**Mus musculus Igkv4-70 – Immunoglobulin kappa chain variable 4-70**

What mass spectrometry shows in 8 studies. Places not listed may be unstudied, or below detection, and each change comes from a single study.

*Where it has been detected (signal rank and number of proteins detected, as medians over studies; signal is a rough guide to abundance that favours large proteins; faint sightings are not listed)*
blood plasma  #250 of 960 (4 studies, 160 to 470)
intestine  #2200 of 8000 (1 study)
spleen  #3100 of 8500 (2 studies, 1500 to 4600)
bloodstream-form parasites (Trypanosoma brucei brucei with Mus musculus)  #2900 of 5300 (1 study)
skeletal muscle  #2900 of 4600 (1 study)
stomach  #3900 of 7700 (1 study)
ileum  #3700 of 6100 (1 study)
thoracic aorta  #5100 of 7900 (1 study)

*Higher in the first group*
12 days after Trypanosoma brucei brucei infection vs before infection, in haptoglobin-knockout mice — blood plasma of haptoglobin-knockout mice — 5.8x (n=3)